Phenylalanine--tRNA ligase beta subunit (FARSB) in Felis catus [A0A5F5XL04]

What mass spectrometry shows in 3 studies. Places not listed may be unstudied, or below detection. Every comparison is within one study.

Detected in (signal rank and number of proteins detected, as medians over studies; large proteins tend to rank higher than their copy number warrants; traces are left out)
- skeletal muscle	no. 1200 of 2100 (1 study)
- renal cortex	no. 1400 of 2600 (1 study)
- renal medulla	no. 1400 of 2400 (1 study)
- oocytes	no. 1700 of 3200 (1 study)